Clostridioides difficile RNA-binding protein KhpA (khpA) [Q18BB7]

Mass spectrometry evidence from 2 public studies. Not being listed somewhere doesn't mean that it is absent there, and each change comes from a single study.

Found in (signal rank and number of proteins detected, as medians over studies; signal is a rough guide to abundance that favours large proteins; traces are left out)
- cultured cells (Clostridioides difficile with Agathobacter rectalis): no. 610 of 1700 (1 study)
- cultured cells: no. 640 of 1900 (1 study)

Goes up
- spores vs vegetative cells [spores of Clostridioides difficile 630 vs vegetative cells of Clostridioides difficile 630 grown in culture]: 2.1× (n=3)